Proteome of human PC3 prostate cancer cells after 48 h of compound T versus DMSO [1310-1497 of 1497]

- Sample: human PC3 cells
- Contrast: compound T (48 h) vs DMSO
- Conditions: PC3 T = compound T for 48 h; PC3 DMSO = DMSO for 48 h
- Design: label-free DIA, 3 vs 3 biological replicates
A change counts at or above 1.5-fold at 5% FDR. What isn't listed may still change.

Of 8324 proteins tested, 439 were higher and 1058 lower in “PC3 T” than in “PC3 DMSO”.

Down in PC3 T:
symbol	accession	description	fold_change	consistent_replicates
FLI1	Q01543	Friend leukemia integration 1 transcription factor	1.6-fold	3/3
DUS2	Q9NX74	tRNA-dihydrouridine(20) synthase [NAD(P)+]-like	1.6-fold	3/3
MOXD1	Q6UVY6	DBH-like monooxygenase protein 1	1.6-fold	2/2
CFAP298	P57076	Cilia- and flagella-associated protein 298	1.6-fold	3/3
ATXN10	Q9UBB4	Ataxin-10	1.6-fold	3/3
CHRAC1	Q9NRG0	Chromatin accessibility complex protein 1	1.6-fold	3/3
EGFR	P00533	Epidermal growth factor receptor	1.6-fold	3/3
GADD45GIP1	Q8TAE8	Large ribosomal subunit protein mL64	1.6-fold	3/3
RPGRIP1L	Q68CZ1	Protein fantom	1.6-fold	2/2
ORC4	O43929	Origin recognition complex subunit 4	1.6-fold	3/3
ARHGAP28	Q9P2N2	Rho GTPase-activating protein 28	1.6-fold	3/3
TAF6L	Q9Y6J9	TAF6-like RNA polymerase II p300/CBP-associated factor-associated factor 65 kDa subunit 6L	1.6-fold	3/3
PPTC7	Q8NI37	Protein phosphatase PTC7 homolog	1.6-fold	3/3
NT5DC1	Q5TFE4	5'-nucleotidase domain-containing protein 1	1.6-fold	3/3
NFATC2IP	Q8NCF5	NFATC2-interacting protein	1.6-fold	3/3
ITM2C	Q9NQX7	Integral membrane protein 2C	1.6-fold	3/3
SMARCAD1	Q9H4L7	SWI/SNF-related matrix-associated actin-dependent regulator of chromatin subfamily A containing DEAD/H box 1	1.6-fold	3/3
FCHO1	O14526	F-BAR domain only protein 1	1.6-fold	3/3
TUBGCP4	Q9UGJ1	Gamma-tubulin complex component 4	1.6-fold	3/3
PRR14L	Q5THK1	Protein PRR14L	1.6-fold	3/3
GPRASP2	Q96D09	G-protein coupled receptor-associated sorting protein 2	1.6-fold	2/2
MIPEP	Q99797	Mitochondrial intermediate peptidase	1.6-fold	3/3
RNF167	Q9H6Y7	E3 ubiquitin-protein ligase RNF167	1.6-fold	3/3
RAF1	P04049	RAF proto-oncogene serine/threonine-protein kinase	1.6-fold	3/3
PYGO2	Q9BRQ0	Pygopus homolog 2	1.6-fold	3/3
CLOCK	O15516	Circadian locomoter output cycles protein kaput	1.6-fold	3/3
NCOA6	Q14686	Nuclear receptor coactivator 6	1.6-fold	3/3
TFB2M	Q9H5Q4	Dimethyladenosine transferase 2, mitochondrial	1.6-fold	3/3
CHST3	Q7LGC8	Carbohydrate sulfotransferase 3	1.6-fold	3/3
PCMTD2	Q9NV79	Protein-L-isoaspartate O-methyltransferase domain-containing protein 2	1.6-fold	3/3
DNAAF2	Q9NVR5	Protein kintoun	1.6-fold	3/3
POGLUT2	Q6UW63	Protein O-glucosyltransferase 2	1.6-fold	3/3
RANGRF	Q9HD47	Ran guanine nucleotide release factor	1.6-fold	3/3
NR2F6	P10588	Nuclear receptor subfamily 2 group F member 6	1.6-fold	3/3
TRMT44	Q8IYL2	Probable tRNA (uracil-O(2)-)-methyltransferase	1.6-fold	2/2
NDUFV1	P49821	NADH dehydrogenase [ubiquinone] flavoprotein 1, mitochondrial	1.6-fold	3/3
HERC4	Q5GLZ8	Probable E3 ubiquitin-protein ligase HERC4	1.6-fold	3/3
POLR3A	O14802	DNA-directed RNA polymerase III subunit RPC1	1.6-fold	3/3
ATXN1L	P0C7T5	Ataxin-1-like	1.6-fold	3/3
CASKIN2	Q8WXE0	Caskin-2	1.6-fold	3/3
AASDHPPT	Q9NRN7	L-aminoadipate-semialdehyde dehydrogenase-phosphopantetheinyl transferase	1.6-fold	3/3
ADD1	P35611	Alpha-adducin	1.6-fold	3/3
TTI1	O43156	TELO2-interacting protein 1 homolog	1.6-fold	3/3
MIF4GD	A9UHW6	MIF4G domain-containing protein	1.6-fold	3/3
FZD8	Q9H461	Frizzled-8	1.6-fold	3/3
ESS2	Q96DF8	Splicing factor ESS-2 homolog	1.6-fold	3/3
PRMT7	Q9NVM4	Protein arginine N-methyltransferase 7	1.6-fold	3/3
GTPBP10	A4D1E9	GTP-binding protein 10	1.6-fold	3/3
GSKIP	Q9P0R6	GSK3B-interacting protein	1.6-fold	3/3
REPIN1	Q9BWE0	DNA-binding protein REPIN1	1.6-fold	3/3
HMCES	Q96FZ2	Abasic site processing protein HMCES	1.6-fold	3/3
WDR55	Q9H6Y2	WD repeat-containing protein 55	1.6-fold	3/3
KLHL22	Q53GT1	Kelch-like protein 22	1.6-fold	2/2
UBE2E1	P51965	Ubiquitin-conjugating enzyme E2 E1	1.6-fold	3/3
PCGF6	Q9BYE7	Polycomb group RING finger protein 6	1.6-fold	3/3
POLR2I	P36954	DNA-directed RNA polymerase II subunit RPB9	1.6-fold	3/3
MAP3K5	Q99683	Mitogen-activated protein kinase kinase kinase 5	1.6-fold	3/3
SIN3B	O75182	Paired amphipathic helix protein Sin3b	1.6-fold	3/3
DAG1	Q14118	Dystroglycan 1	1.6-fold	3/3
ITPK1	Q13572	Inositol-tetrakisphosphate 1-kinase	1.6-fold	3/3
GOLGA1	Q92805	Golgin subfamily A member 1	1.6-fold	3/3
SUZ12	Q15022	Polycomb protein SUZ12	1.6-fold	3/3
SAMTOR	Q1RMZ1	S-adenosylmethionine sensor upstream of mTORC1	1.6-fold	3/3
CIAO3	Q9H6Q4	Cytosolic iron-sulfur assembly component 3	1.6-fold	3/3
CENPS	Q8N2Z9	Centromere protein S	1.6-fold	3/3
SMYD2	Q9NRG4	N-lysine methyltransferase SMYD2	1.6-fold	3/3
EGLN1	Q9GZT9	Egl nine homolog 1	1.6-fold	3/3
MEAF6	Q9HAF1	Chromatin modification-related protein MEAF6	1.6-fold	3/3
WHR1	P49842	Winged helix repair factor 1	1.6-fold	3/3
WRN	Q14191	Bifunctional 3'-5' exonuclease/ATP-dependent helicase WRN	1.6-fold	3/3
MRPL50	Q8N5N7	Large ribosomal subunit protein mL50	1.6-fold	3/3
SMAP2	Q8WU79	Stromal membrane-associated protein 2	1.6-fold	3/3
PTPRF	P10586	Receptor-type tyrosine-protein phosphatase F	1.6-fold	3/3
IFIH1	Q9BYX4	Interferon-induced helicase C domain-containing protein 1	1.6-fold	3/3
PKIB	Q9C010	cAMP-dependent protein kinase inhibitor beta	1.6-fold	3/3
NACA	E9PAV3	Nascent polypeptide-associated complex subunit alpha, muscle-specific form	1.6-fold	3/3
ELL	P55199	RNA polymerase II elongation factor ELL	1.6-fold	3/3
JMJD6	Q6NYC1	Bifunctional arginine demethylase and lysyl-hydroxylase JMJD6	1.6-fold	3/3
CEP85	Q6P2H3	Centrosomal protein of 85 kDa	1.6-fold	3/3
SDHAF3	Q9NRP4	Succinate dehydrogenase assembly factor 3, mitochondrial	1.6-fold	3/3
DCK	P27707	Deoxycytidine kinase	1.6-fold	3/3
ARHGAP31	Q2M1Z3	Rho GTPase-activating protein 31	1.6-fold	3/3
CHAC2	Q8WUX2	Glutathione-specific gamma-glutamylcyclotransferase 2	1.6-fold	3/3
MRPS18B	Q9Y676	Small ribosomal subunit protein mS40	1.6-fold	3/3
C1orf52	Q8N6N3	UPF0690 protein C1orf52	1.6-fold	3/3
FADD	Q13158	FAS-associated death domain protein	1.6-fold	3/3
NME7	Q9Y5B8	Nucleoside diphosphate kinase homolog 7	1.6-fold	3/3
PPP1CC	P36873	Serine/threonine-protein phosphatase PP1-gamma catalytic subunit	1.6-fold	3/3
ADNP2	Q6IQ32	Activity-dependent neuroprotector homeobox protein 2	1.6-fold	3/3
FBXL17	Q9UF56	F-box/LRR-repeat protein 17	1.6-fold	3/3
POLR2B	P30876	DNA-directed RNA polymerase II subunit RPB2	1.6-fold	3/3
SAC3D1	A6NKF1	SAC3 domain-containing protein 1	1.5-fold	3/3
TSNARE1	Q96NA8	t-SNARE domain-containing protein 1	1.5-fold	3/3
ADGRG1	Q9Y653	Adhesion G-protein coupled receptor G1	1.5-fold	2/2
TRIM68	Q6AZZ1	E3 ubiquitin-protein ligase TRIM68	1.5-fold	3/3
ATPAF1	Q5TC12	ATP synthase mitochondrial F1 complex assembly factor 1	1.5-fold	3/3
GATB	O75879	Glutamyl-tRNA(Gln) amidotransferase subunit B, mitochondrial	1.5-fold	3/3
TRIM24	O15164	Transcription intermediary factor 1-alpha	1.5-fold	3/3
GTF2A1	P52655	Transcription initiation factor IIA subunit 1	1.5-fold	3/3
AP5M1	Q9H0R1	AP-5 complex subunit mu-1	1.5-fold	3/3
ZDHHC12	Q96GR4	Palmitoyltransferase ZDHHC12	1.5-fold	3/3
CNBP	P62633	CCHC-type zinc finger nucleic acid binding protein	1.5-fold	3/3
PDCL	Q13371	Phosducin-like protein	1.5-fold	3/3
TANGO6	Q9C0B7	Transport and Golgi organization protein 6 homolog	1.5-fold	3/3
NSMCE2	Q96MF7	E3 SUMO-protein ligase NSE2	1.5-fold	3/3
MBD3	O95983	Methyl-CpG-binding domain protein 3	1.5-fold	3/3
APOBEC3C	Q9NRW3	DNA dC->dU-editing enzyme APOBEC-3C	1.5-fold	3/3
POLR1H	Q9P1U0	DNA-directed RNA polymerase I subunit RPA12	1.5-fold	3/3
ACTR5	Q9H9F9	Actin-related protein 5	1.5-fold	3/3
UBE2G2	P60604	Ubiquitin-conjugating enzyme E2 G2	1.5-fold	3/3
ARMC9	Q7Z3E5	LisH domain-containing protein ARMC9	1.5-fold	3/3
CSNK1E	P49674	Casein kinase I isoform epsilon	1.5-fold	3/3
GRK6	P43250	G protein-coupled receptor kinase 6	1.5-fold	3/3
XAB2	Q9HCS7	Pre-mRNA-splicing factor SYF1	1.5-fold	3/3
MRPL43	Q8N983	Large ribosomal subunit protein mL43	1.5-fold	3/3
ST3GAL4	Q11206	CMP-N-acetylneuraminate-beta-galactosamide-alpha-2,3-sialyltransferase 4	1.5-fold	3/3
COMMD1	Q8N668	COMM domain-containing protein 1	1.5-fold	3/3
SYTL2	Q9HCH5	Synaptotagmin-like protein 2	1.5-fold	3/3
IL17RC	Q8NAC3	Interleukin-17 receptor C	1.5-fold	3/3
ORC2	Q13416	Origin recognition complex subunit 2	1.5-fold	3/3
CIAO2B	Q9Y3D0	Cytosolic iron-sulfur assembly component 2B	1.5-fold	3/3
PROSER1	Q86XN7	Proline and serine-rich protein 1	1.5-fold	3/3
L3MBTL3	Q96JM7	Lethal(3)malignant brain tumor-like protein 3	1.5-fold	3/3
SH3BP4	Q9P0V3	SH3 domain-binding protein 4	1.5-fold	3/3
STOM	P27105	Stomatin	1.5-fold	3/3
DUS3L	Q96G46	tRNA-dihydrouridine(47) synthase [NAD(P)(+)]-like	1.5-fold	3/3
CYB561	P49447	Transmembrane ascorbate-dependent reductase CYB561	1.5-fold	3/3
RBBP7	Q16576	Histone-binding protein RBBP7	1.5-fold	3/3
SPECC1L	Q69YQ0	Cytospin-A	1.5-fold	3/3
AKT2	P31751	RAC-beta serine/threonine-protein kinase	1.5-fold	3/3
RNF40	O75150	E3 ubiquitin-protein ligase BRE1B	1.5-fold	3/3
ABCA3	Q99758	Phospholipid-transporting ATPase ABCA3	1.5-fold	3/3
NDE1	Q9NXR1	Nuclear distribution protein nudE homolog 1	1.5-fold	3/3
UBE2H	P62256	Ubiquitin-conjugating enzyme E2 H	1.5-fold	3/3
PLEK2	Q9NYT0	Pleckstrin-2	1.5-fold	3/3
MCM4	P33991	DNA replication licensing factor MCM4	1.5-fold	3/3
BCL9L	Q86UU0	B-cell CLL/lymphoma 9-like protein	1.5-fold	3/3
TRAPPC4	Q9Y296	Trafficking protein particle complex subunit 4	1.5-fold	3/3
TLE3	Q04726	Transducin-like enhancer protein 3	1.5-fold	3/3
GTF3C6	Q969F1	General transcription factor 3C polypeptide 6	1.5-fold	3/3
PTCD3	Q96EY7	Small ribosomal subunit protein mS39	1.5-fold	3/3
CDIN1	Q9Y2V0	CDAN1-interacting nuclease 1	1.5-fold	3/3
MCM7	P33993	DNA replication licensing factor MCM7	1.5-fold	3/3
CLNS1A	P54105	Methylosome subunit pICln	1.5-fold	3/3
FBLIM1	Q8WUP2	Filamin-binding LIM protein 1	1.5-fold	3/3
FAAP100	Q0VG06	Fanconi anemia core complex-associated protein 100	1.5-fold	3/3
L3MBTL2	Q969R5	Lethal(3)malignant brain tumor-like protein 2	1.5-fold	3/3
TTYH3	Q9C0H2	Protein tweety homolog 3	1.5-fold	3/3
ST14	Q9Y5Y6	Suppressor of tumorigenicity 14 protein	1.5-fold	3/3
ANKIB1	Q9P2G1	Ankyrin repeat and IBR domain-containing protein 1	1.5-fold	3/3
MRS2	Q9HD23	Magnesium transporter MRS2 homolog, mitochondrial	1.5-fold	3/3
POLR3C	Q9BUI4	DNA-directed RNA polymerase III subunit RPC3	1.5-fold	3/3
MLLT1	Q03111	Protein ENL	1.5-fold	3/3
TSEN34	Q9BSV6	tRNA-splicing endonuclease subunit Sen34	1.5-fold	3/3
FRA10AC1	Q70Z53	Protein FRA10AC1	1.5-fold	3/3
ZC3H7B	Q9UGR2	Zinc finger CCCH domain-containing protein 7B	1.5-fold	3/3
MCM6	Q14566	DNA replication licensing factor MCM6	1.5-fold	3/3
KLHL42	Q9P2K6	Kelch-like protein 42	1.5-fold	3/3
CEP43	O95684	Centrosomal protein 43	1.5-fold	3/3
DAP3	P51398	Small ribosomal subunit protein mS29	1.5-fold	3/3
ZNF195	O14628	Zinc finger protein 195	1.5-fold	3/3
CCDC102A	Q96A19	Coiled-coil domain-containing protein 102A	1.5-fold	3/3
CGRRF1	Q99675	Cell growth regulator with RING finger domain protein 1	1.5-fold	3/3
SMG7	Q92540	Nonsense-mediated mRNA decay factor SMG7	1.5-fold	3/3
ADD2	P35612	Beta-adducin	1.5-fold	3/3
IFT122	Q9HBG6	Intraflagellar transport protein 122 homolog	1.5-fold	3/3
SENP5	Q96HI0	Sentrin-specific protease 5	1.5-fold	3/3
SETD2	Q9BYW2	Histone-lysine N-methyltransferase SETD2	1.5-fold	3/3
ISCA2	Q86U28	Iron-sulfur cluster assembly 2 homolog, mitochondrial	1.5-fold	3/3
GJA1	P17302	Gap junction alpha-1 protein	1.5-fold	3/3
DPH1	Q9BZG8	2-(3-amino-3-carboxypropyl)histidine synthase subunit 1	1.5-fold	3/3
TRIM5	Q9C035	Tripartite motif-containing protein 5	1.5-fold	3/3
HIRIP3	Q9BW71	HIRA-interacting protein 3	1.5-fold	3/3
ALKBH3	Q96Q83	Alpha-ketoglutarate-dependent dioxygenase alkB homolog 3	1.5-fold	3/3
PLTP	P55058	Phospholipid transfer protein	1.5-fold	3/3
ASB6	Q9NWX5	Ankyrin repeat and SOCS box protein 6	1.5-fold	3/3
FYCO1	Q9BQS8	FYVE and coiled-coil domain-containing protein 1	1.5-fold	3/3
GABARAPL2	P60520	Gamma-aminobutyric acid receptor-associated protein-like 2	1.5-fold	3/3
TLE1	Q04724	Transducin-like enhancer protein 1	1.5-fold	3/3
MPG	P29372	DNA-3-methyladenine glycosylase	1.5-fold	3/3
TARBP1	Q13395	tRNA (guanosine(18)-2'-O)-methyltransferase TARBP1	1.5-fold	3/3
SMURF2	Q9HAU4	E3 ubiquitin-protein ligase SMURF2	1.5-fold	3/3
GEM	P55040	GTP-binding protein GEM	1.5-fold	3/3
NDUFV2	P19404	NADH dehydrogenase [ubiquinone] flavoprotein 2, mitochondrial	1.5-fold	3/3
FHIP2B	Q86V87	FHF complex subunit HOOK-interacting protein 2B	1.5-fold	3/3
LGALS3BP	Q08380	Galectin-3-binding protein	1.5-fold	3/3
B4GAT1	O43505	Beta-1,4-glucuronyltransferase 1	1.5-fold	3/3
HSP90AA2P	Q14568	Heat shock protein HSP 90-alpha A2	1.5-fold	3/3